== Oryza sativa RINO1 (Inositol-3-phosphate synthase 1) [O64437] ==

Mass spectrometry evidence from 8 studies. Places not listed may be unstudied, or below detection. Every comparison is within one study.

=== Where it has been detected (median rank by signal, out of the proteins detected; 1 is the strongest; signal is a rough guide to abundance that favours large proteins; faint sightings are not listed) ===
- seed — no. 560 of 6000 (1 study)
- leaf (Oryza sativa with Magnaporthe oryzae) — no. 960 of 2300 (1 study)
- leaf — no. 1900 of 6800 (6 studies, 470 to 5100)
- seedling — no. 1800 of 4200 (1 study)

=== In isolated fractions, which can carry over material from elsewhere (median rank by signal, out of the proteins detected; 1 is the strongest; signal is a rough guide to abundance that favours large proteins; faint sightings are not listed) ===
- mature grain, starch granules — no. 340 of 1200 (1 study)

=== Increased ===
- 150 mM NaCl (12 h) vs untreated — leaves of two-week-old hydroponically grown rice plants — 2.3× (n=3)

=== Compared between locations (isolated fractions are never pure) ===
- seed vs leaf — Oryza sativa — 5× higher (n=3)